# rpl11.L (60S ribosomal protein L11), Xenopus laevis

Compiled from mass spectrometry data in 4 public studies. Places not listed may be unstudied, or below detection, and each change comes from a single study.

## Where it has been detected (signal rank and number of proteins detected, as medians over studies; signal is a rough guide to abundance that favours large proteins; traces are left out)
  oocytes: rank 220 of 5100 (1 study)
  animal cap blastomeres: rank 93 of 740 (1 study)
  D11 blastomere: rank 130 of 430 (1 study)
  blastomeres: rank 66 of 100 (1 study)

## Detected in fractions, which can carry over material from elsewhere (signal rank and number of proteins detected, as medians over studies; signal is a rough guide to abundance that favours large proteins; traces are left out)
  D11 blastomere, aspirated subcellular portion: rank 36 of 1200 (1 study)